**Felis catus Protein AMBP (AMBP)**

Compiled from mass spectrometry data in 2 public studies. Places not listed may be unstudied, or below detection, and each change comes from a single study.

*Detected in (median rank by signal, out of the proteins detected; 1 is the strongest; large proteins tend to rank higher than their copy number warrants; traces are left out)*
• blood serum	no. 40 of 140 (1 study)
• renal cortex	no. 300 of 2600 (1 study)
• renal medulla	no. 300 of 2400 (1 study)